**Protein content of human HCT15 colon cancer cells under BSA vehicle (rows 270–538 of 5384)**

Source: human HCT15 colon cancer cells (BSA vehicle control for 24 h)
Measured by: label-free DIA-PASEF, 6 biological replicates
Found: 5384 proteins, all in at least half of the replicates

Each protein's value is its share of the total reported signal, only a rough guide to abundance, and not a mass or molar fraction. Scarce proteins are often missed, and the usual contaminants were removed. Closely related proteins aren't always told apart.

270. NUP160 – Nuclear pore complex protein Nup160 — 0.063%
271. SLC25A5 – ADP/ATP translocase 2 — 0.063%
272. UBE2D3 – Ubiquitin-conjugating enzyme E2 D3 — 0.063%
273. GOT2 – Aspartate aminotransferase, mitochondrial — 0.063%
274. IDH1 – Isocitrate dehydrogenase [NADP] cytoplasmic — 0.063%
275. RPL29 – Large ribosomal subunit protein eL29 — 0.063%
276. DRG1 – Developmentally-regulated GTP-binding protein 1 — 0.062%
277. YWHAG – 14-3-3 protein gamma — 0.062%
278. NONO – Non-POU domain-containing octamer-binding protein — 0.062%
279. TMEM33 – Transmembrane protein 33 — 0.062%
280. MYO1B – Unconventional myosin-Ib — 0.062%
281. ILF3 – Interleukin enhancer-binding factor 3 — 0.061%
282. SLC3A2 – Amino acid transporter heavy chain SLC3A2 — 0.061%
283. CD9 – CD9 antigen — 0.061%
284. PSMA4 – Proteasome subunit alpha type-4 — 0.061%
285. RUVBL1 – RuvB-like 1 — 0.061%
286. APRT – Adenine phosphoribosyltransferase — 0.06%
287. ANP32A – Acidic leucine-rich nuclear phosphoprotein 32 family member A — 0.06%
288. PPA2 – Inorganic pyrophosphatase 2, mitochondrial — 0.06%
289. PPP2R1A – Serine/threonine-protein phosphatase 2A 65 kDa regulatory subunit A alpha isoform — 0.06%
290. FEN1 – Flap endonuclease 1 — 0.06%
291. RPL37A – Large ribosomal subunit protein eL43 — 0.06%
292. SLC2A1 – Solute carrier family 2, facilitated glucose transporter member 1 — 0.059%
293. API5 – Apoptosis inhibitor 5 — 0.059%
294. MRPL13 – Large ribosomal subunit protein uL13m — 0.059%
295. ILF2 – Interleukin enhancer-binding factor 2 — 0.058%
296. RPL39/RPL39P5 – Large ribosomal subunit protein eL39 — 0.058%
297. TMPO – Lamina-associated polypeptide 2, isoform alpha — 0.058%
298. LRRC59 – Leucine-rich repeat-containing protein 59 — 0.058%
299. RAB7A – Ras-related protein Rab-7a — 0.057%
300. BSG – Basigin — 0.057%
301. EIF3K – Eukaryotic translation initiation factor 3 subunit K — 0.057%
302. ATIC – Bifunctional purine biosynthesis protein ATIC — 0.057%
303. MYL6 – Myosin light polypeptide 6 — 0.057%
304. LRRC40 – Leucine-rich repeat-containing protein 40 — 0.057%
305. GSTO1 – Glutathione S-transferase omega-1 — 0.057%
306. U2AF2 – Splicing factor U2AF 65 kDa subunit — 0.056%
307. CDC37 – Hsp90 co-chaperone Cdc37 — 0.056%
308. CLPP – ATP-dependent Clp protease proteolytic subunit, mitochondrial — 0.056%
309. H2AZ2 – Histone H2A.V — 0.056%
310. MCM3 – DNA replication licensing factor MCM3 — 0.056%
311. EIF4G1 – Eukaryotic translation initiation factor 4 gamma 1 — 0.056%
312. MYH9 – Myosin-9 — 0.056%
313. KPNA2 – Importin subunit alpha-1 — 0.056%
314. PRKDC – DNA-dependent protein kinase catalytic subunit — 0.056%
315. RAB1A – Ras-related protein Rab-1A — 0.055%
316. EIF3A – Eukaryotic translation initiation factor 3 subunit A — 0.055%
317. EIF3B – Eukaryotic translation initiation factor 3 subunit B — 0.055%
318. PDS5A – Sister chromatid cohesion protein PDS5 homolog A — 0.055%
319. SRM – Spermidine synthase — 0.054%
320. MTHFD1 – C-1-tetrahydrofolate synthase, cytoplasmic — 0.054%
321. FBL – rRNA 2'-O-methyltransferase fibrillarin — 0.054%
322. ATP5PO – ATP synthase peripheral stalk subunit OSCP, mitochondrial — 0.053%
323. SNRPD1 – Small nuclear ribonucleoprotein Sm D1 — 0.052%
324. HYOU1 – Hypoxia up-regulated protein 1 — 0.052%
325. YWHAQ – 14-3-3 protein theta — 0.052%
326. GMPS – GMP synthase [glutamine-hydrolyzing] — 0.052%
327. JUP – Junction plakoglobin — 0.052%
328. ANKFY1 – Rabankyrin-5 — 0.052%
329. RAB11A – Ras-related protein Rab-11A — 0.052%
330. HMGB2 – High mobility group protein B2 — 0.052%
331. GNAS – Guanine nucleotide-binding protein G(s) subunit alpha isoforms XLas — 0.052%
332. ANXA3 – Annexin A3 — 0.052%
333. FAM133B/FAM133A – Protein FAM133B — 0.052%
334. STT3A – Dolichyl-diphosphooligosaccharide--protein glycosyltransferase subunit STT3A — 0.051%
335. EIF3F – Eukaryotic translation initiation factor 3 subunit F — 0.051%
336. RIC8A – Chaperone Ric-8A — 0.051%
337. DARS1 – Aspartate--tRNA ligase, cytoplasmic — 0.051%
338. PSAT1 – Phosphoserine aminotransferase — 0.051%
339. EPHX1 – Epoxide hydrolase 1 — 0.051%
340. ELAVL1 – ELAV-like protein 1 — 0.051%
341. DAD1 – Dolichyl-diphosphooligosaccharide--protein glycosyltransferase subunit DAD1 — 0.051%
342. MCM2 – DNA replication licensing factor MCM2 — 0.051%
343. GNS – N-acetylglucosamine-6-sulfatase — 0.05%
344. FDPS – Farnesyl pyrophosphate synthase — 0.05%
345. NAA15 – N-alpha-acetyltransferase 15, NatA auxiliary subunit — 0.05%
346. DLST – Dihydrolipoyllysine-residue succinyltransferase component of 2-oxoglutarate dehydrogenase complex, mitochondrial — 0.05%
347. GANAB – Neutral alpha-glucosidase AB — 0.05%
348. ARPC4 – Actin-related protein 2/3 complex subunit 4 — 0.05%
349. RBMX – RNA-binding motif protein, X chromosome — 0.05%
350. PSMC1 – 26S proteasome regulatory subunit 4 — 0.05%
351. STXBP2 – Syntaxin-binding protein 2 — 0.05%
352. SRSF7 – Serine/arginine-rich splicing factor 7 — 0.049%
353. SHMT2 – Serine hydroxymethyltransferase, mitochondrial — 0.049%
354. PAFAH1B3 – Platelet-activating factor acetylhydrolase IB subunit alpha1 — 0.049%
355. YWHAB – 14-3-3 protein beta/alpha — 0.049%
356. RPS5 – Small ribosomal subunit protein uS7 — 0.049%
357. CS – Citrate synthase, mitochondrial — 0.049%
358. PPP2CB – Serine/threonine-protein phosphatase 2A catalytic subunit beta isoform — 0.049%
359. PSMC3 – 26S proteasome regulatory subunit 6A — 0.049%
360. G3BP1 – Ras GTPase-activating protein-binding protein 1 — 0.049%
361. GSTM3 – Glutathione S-transferase Mu 3 — 0.048%
362. RPL23 – Large ribosomal subunit protein uL14 — 0.048%
363. HNRNPL – Heterogeneous nuclear ribonucleoprotein L — 0.048%
364. DHX15 – ATP-dependent RNA helicase DHX15 — 0.048%
365. NASP – Nuclear autoantigenic sperm protein — 0.048%
366. CORO1A – Coronin-1A — 0.048%
367. CTBP2 – C-terminal-binding protein 2 — 0.048%
368. PLEC – Plectin — 0.048%
369. WDR1 – WD repeat-containing protein 1 — 0.048%
370. BZW2 – eIF5-mimic protein 1 — 0.047%
371. ASCC3 – Activating signal cointegrator 1 complex subunit 3 — 0.047%
372. SSRP1 – FACT complex subunit SSRP1 — 0.047%
373. EIF3L – Eukaryotic translation initiation factor 3 subunit L — 0.047%
374. TPM4 – Tropomyosin alpha-4 chain — 0.047%
375. BUB3 – Mitotic checkpoint protein BUB3 — 0.047%
376. PSMA3 – Proteasome subunit alpha type-3 — 0.046%
377. RPS23 – Small ribosomal subunit protein uS12 — 0.046%
378. RANBP2 – E3 SUMO-protein ligase RanBP2 — 0.046%
379. RHOA – Transforming protein RhoA — 0.046%
380. FKBP3 – Peptidyl-prolyl cis-trans isomerase FKBP3 — 0.045%
381. SUB1 – Activated RNA polymerase II transcriptional coactivator p15 — 0.045%
382. COX4I1 – Cytochrome c oxidase subunit 4 isoform 1, mitochondrial — 0.045%
383. EIF3E – Eukaryotic translation initiation factor 3 subunit E — 0.045%
384. AHSA1 – Activator of 90 kDa heat shock protein ATPase homolog 1 — 0.045%
385. APEH – Acylamino-acid-releasing enzyme — 0.045%
386. ERP29 – Endoplasmic reticulum resident protein 29 — 0.045%
387. MAT2A – S-adenosylmethionine synthase isoform type-2 — 0.045%
388. GLO1 – Lactoylglutathione lyase — 0.045%
389. TARS1 – Threonine--tRNA ligase 1, cytoplasmic — 0.045%
390. ILK – Scaffold protein ILK — 0.045%
391. SNRNP70 – U1 small nuclear ribonucleoprotein 70 kDa — 0.045%
392. PSMC2 – 26S proteasome regulatory subunit 7 — 0.045%
393. NCAPD2 – Condensin complex subunit 1 — 0.045%
394. HNRNPDL – Heterogeneous nuclear ribonucleoprotein D-like — 0.045%
395. TAPBP – Tapasin — 0.044%
396. RPN2 – Dolichyl-diphosphooligosaccharide--protein glycosyltransferase subunit 2 — 0.044%
397. ACOT7 – Cytosolic acyl coenzyme A thioester hydrolase — 0.044%
398. PSMB3 – Proteasome subunit beta type-3 — 0.044%
399. EIF2S2 – Eukaryotic translation initiation factor 2 subunit 2 — 0.044%
400. SSR1 – Translocon-associated protein subunit alpha — 0.044%
401. PEBP1 – Phosphatidylethanolamine-binding protein 1 — 0.044%
402. KARS1 – Lysine--tRNA ligase — 0.044%
403. MCM5 – DNA replication licensing factor MCM5 — 0.044%
404. U2AF1 – Splicing factor U2AF 35 kDa subunit — 0.044%
405. PSMA6 – Proteasome subunit alpha type-6 — 0.044%
406. NDUFA10 – NADH dehydrogenase [ubiquinone] 1 alpha subcomplex subunit 10, mitochondrial — 0.043%
407. RSL1D1 – Ribosomal L1 domain-containing protein 1 — 0.043%
408. SNRPD2 – Small nuclear ribonucleoprotein Sm D2 — 0.043%
409. SLC7A5 – Large neutral amino acids transporter small subunit 1 — 0.043%
410. RPS17 – Small ribosomal subunit protein eS17 — 0.043%
411. MTFP1 – Mitochondrial fission process protein 1 — 0.043%
412. TOP1 – DNA topoisomerase 1 — 0.043%
413. MYL12B/MYL12A – Myosin regulatory light chain 12B — 0.043%
414. IPO7 – Importin-7 — 0.043%
415. RPL30 – Large ribosomal subunit protein eL30 — 0.042%
416. NUTF2 – Nuclear transport factor 2 — 0.042%
417. AHCY – Adenosylhomocysteinase — 0.042%
418. HTATIP2 – Protein HTATIP2 — 0.042%
419. DDX3X – ATP-dependent RNA helicase DDX3X — 0.042%
420. CAND1 – Cullin-associated NEDD8-dissociated protein 1 — 0.042%
421. PDCD6IP – Programmed cell death 6-interacting protein — 0.042%
422. PSMD6 – 26S proteasome non-ATPase regulatory subunit 6 — 0.042%
423. ABCE1 – ATP-binding cassette sub-family E member 1 — 0.042%
424. OAT – Ornithine aminotransferase, mitochondrial — 0.042%
425. GART – Trifunctional purine biosynthetic protein adenosine-3 — 0.042%
426. IMPDH2 – Inosine-5'-monophosphate dehydrogenase 2 — 0.041%
427. HNRNPF – Heterogeneous nuclear ribonucleoprotein F — 0.041%
428. UBE2I – SUMO-conjugating enzyme UBC9 — 0.041%
429. XPO7 – Exportin-7 — 0.041%
430. RNPEP – Aminopeptidase B — 0.041%
431. S100A6 – Protein S100-A6 — 0.041%
432. ADI1 – Acireductone dioxygenase — 0.041%
433. PHGDH – D-3-phosphoglycerate dehydrogenase — 0.041%
434. CAPRIN1 – Caprin-1 — 0.041%
435. IFITM3 – Interferon-induced transmembrane protein 3 — 0.041%
436. LMNB1 – Lamin-B1 — 0.041%
437. RPL10 – Large ribosomal subunit protein uL16 — 0.041%
438. MCM4 – DNA replication licensing factor MCM4 — 0.041%
439. CD46 – Membrane cofactor protein — 0.04%
440. PPP1CA – Serine/threonine-protein phosphatase PP1-alpha catalytic subunit — 0.04%
441. ALDH18A1 – Delta-1-pyrroline-5-carboxylate synthase — 0.04%
442. EIF5 – Eukaryotic translation initiation factor 5 — 0.04%
443. EIF2S1 – Eukaryotic translation initiation factor 2 subunit 1 — 0.04%
444. SERPINB1 – Leukocyte elastase inhibitor — 0.04%
445. TMEM43 – Transmembrane protein 43 — 0.04%
446. MCM7 – DNA replication licensing factor MCM7 — 0.04%
447. SSR4 – Translocon-associated protein subunit delta — 0.04%
448. ACTR2 – Actin-related protein 2 — 0.04%
449. LAMP2 – Lysosome-associated membrane glycoprotein 2 — 0.04%
450. APEX1 – DNA repair nuclease/redox regulator APEX1 — 0.04%
451. NDUFV1 – NADH dehydrogenase [ubiquinone] flavoprotein 1, mitochondrial — 0.039%
452. COPA – Coatomer subunit alpha — 0.039%
453. YES1 – Tyrosine-protein kinase Yes — 0.039%
454. ETFA – Electron transfer flavoprotein subunit alpha, mitochondrial — 0.039%
455. MCTS1 – Malignant T-cell-amplified sequence 1 — 0.039%
456. DPYSL2 – Dihydropyrimidinase-related protein 2 — 0.039%
457. PSMD2 – 26S proteasome non-ATPase regulatory subunit 2 — 0.039%
458. RPL22L1 – Ribosomal protein eL22-like — 0.039%
459. PSMD11 – 26S proteasome non-ATPase regulatory subunit 11 — 0.039%
460. PSMD13 – 26S proteasome non-ATPase regulatory subunit 13 — 0.038%
461. EIF6 – Eukaryotic translation initiation factor 6 — 0.038%
462. ATP1B3 – Sodium/potassium-transporting ATPase subunit beta-3 — 0.038%
463. SEC11A – Signal peptidase complex catalytic subunit SEC11A — 0.038%
464. PNO1 – RNA-binding protein PNO1 — 0.038%
465. YME1L1 – ATP-dependent zinc metalloprotease YME1L1 — 0.038%
466. ATP2A2 – Sarcoplasmic/endoplasmic reticulum calcium ATPase 2 — 0.038%
467. TSG101 – Tumor susceptibility gene 101 protein — 0.038%
468. PSME3 – Proteasome activator complex subunit 3 — 0.038%
469. VDAC3 – Non-selective voltage-gated ion channel VDAC3 — 0.038%
470. PSMD8 – 26S proteasome non-ATPase regulatory subunit 8 — 0.038%
471. SMARCA4 – SWI/SNF-related matrix-associated actin-dependent regulator of chromatin subfamily A member 4 — 0.038%
472. MAPRE1 – Microtubule-associated protein RP/EB family member 1 — 0.038%
473. GDI2 – Rab GDP dissociation inhibitor beta — 0.037%
474. PSMB1 – Proteasome subunit beta type-1 — 0.037%
475. RTKN – Rhotekin — 0.037%
476. BZW1 – eIF5-mimic protein 2 — 0.037%
477. HPRT1 – Hypoxanthine-guanine phosphoribosyltransferase — 0.037%
478. CYB5R3 – NADH-cytochrome b5 reductase 3 — 0.037%
479. IPO5 – Importin-5 — 0.037%
480. ATAD3A – ATPase family AAA domain-containing protein 3A — 0.037%
481. RAC1 – Ras-related C3 botulinum toxin substrate 1 — 0.037%
482. DDX6 – Probable ATP-dependent RNA helicase DDX6 — 0.037%
483. RPS15 – Small ribosomal subunit protein uS19 — 0.037%
484. CACUL1 – CDK2-associated and cullin domain-containing protein 1 — 0.036%
485. SEPTIN11 – Septin-11 — 0.036%
486. EFL1 – Elongation factor-like GTPase 1 — 0.036%
487. SURF4 – Surfeit locus protein 4 — 0.036%
488. RCC2 – Protein RCC2 — 0.036%
489. FAM114A2 – Protein FAM114A2 — 0.036%
490. MAP4 – Microtubule-associated protein 4 — 0.036%
491. EPRS1 – Bifunctional glutamate/proline--tRNA ligase — 0.036%
492. CAD – Multifunctional protein CAD — 0.036%
493. SPTAN1 – Spectrin alpha chain, non-erythrocytic 1 — 0.036%
494. ATP5F1C – ATP synthase F(1) complex subunit gamma, mitochondrial — 0.036%
495. FAT1 – Protocadherin Fat 1 — 0.035%
496. PSMC5 – 26S proteasome regulatory subunit 8 — 0.035%
497. SMCHD1 – Structural maintenance of chromosomes flexible hinge domain-containing protein 1 — 0.035%
498. PSMA5 – Proteasome subunit alpha type-5 — 0.035%
499. CKAP4 – Cytoskeleton-associated protein 4 — 0.035%
500. RAB5C – Ras-related protein Rab-5C — 0.035%
501. CORO1C – Coronin-1C — 0.035%
502. DYNC1H1 – Cytoplasmic dynein 1 heavy chain 1 — 0.035%
503. FH – Fumarate hydratase, mitochondrial — 0.035%
504. RPL28 – Large ribosomal subunit protein eL28 — 0.035%
505. TNPO1 – Transportin-1 — 0.035%
506. BAG6 – Large proline-rich protein BAG6 — 0.035%
507. GSPT1 – Eukaryotic peptide chain release factor GTP-binding subunit ERF3A — 0.035%
508. PPM1G – Protein phosphatase 1G — 0.034%
509. TMED10 – Transmembrane emp24 domain-containing protein 10 — 0.034%
510. GFPT1 – Glutamine--fructose-6-phosphate aminotransferase [isomerizing] 1 — 0.034%
511. SUPT16H – FACT complex subunit SPT16 — 0.034%
512. G6PD – Glucose-6-phosphate 1-dehydrogenase — 0.034%
513. CAPZB – F-actin-capping protein subunit beta — 0.034%
514. ASNS – Asparagine synthetase [glutamine-hydrolyzing] — 0.034%
515. GARS1 – Glycine--tRNA ligase — 0.034%
516. PSMD12 – 26S proteasome non-ATPase regulatory subunit 12 — 0.034%
517. SARNP – SAP domain-containing ribonucleoprotein — 0.034%
518. ABHD11 – sn-1-specific diacylglycerol lipase ABHD11 — 0.034%
519. XPO1 – Exportin-1 — 0.034%
520. PSMD5 – 26S proteasome non-ATPase regulatory subunit 5 — 0.034%
521. RCN1 – Reticulocalbin-1 — 0.034%
522. ATP5MG – ATP synthase F(0) complex subunit g, mitochondrial — 0.034%
523. CAPNS1 – Calpain small subunit 1 — 0.034%
524. HNRNPA0 – Heterogeneous nuclear ribonucleoprotein A0 — 0.034%
525. TXNRD1 – Thioredoxin reductase 1, cytoplasmic — 0.034%
526. TMEM109 – Voltage-gated monoatomic cation channel TMEM109 — 0.033%
527. ETFB – Electron transfer flavoprotein subunit beta — 0.033%
528. WDR77 – Methylosome protein WDR77 — 0.033%
529. YARS1 – Tyrosine--tRNA ligase, cytoplasmic — 0.033%
530. RAB21 – Ras-related protein Rab-21 — 0.033%
531. ILKAP – Integrin-linked kinase-associated serine/threonine phosphatase 2C — 0.033%
532. EIF3J – Eukaryotic translation initiation factor 3 subunit J — 0.033%
533. UBA6 – Ubiquitin-like modifier-activating enzyme 6 — 0.033%
534. PSMB2 – Proteasome subunit beta type-2 — 0.033%
535. ABCB1 – ATP-dependent translocase ABCB1 — 0.033%
536. PRMT5 – Protein arginine N-methyltransferase 5 — 0.033%
537. DSG2 – Desmoglein-2 — 0.033%
538. OCIAD2 – OCIA domain-containing protein 2 — 0.033%